**Dmel\CG1695 (Small G protein signaling modulator 2), Drosophila melanogaster [Q8IQ31]**

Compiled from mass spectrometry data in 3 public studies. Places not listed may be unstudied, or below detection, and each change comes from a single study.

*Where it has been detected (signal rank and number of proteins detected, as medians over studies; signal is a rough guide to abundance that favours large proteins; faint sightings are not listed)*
head [#3300 of 5800 (2 studies, 3200 to 3400)]

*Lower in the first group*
indirect flight muscles of adult Drosophila melanogaster | salm knockdown vs wild type | 2.2-fold (n=2)

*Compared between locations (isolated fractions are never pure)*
Drosophila melanogaster | jump muscle vs flight muscle | 2.3-fold lower (n=2)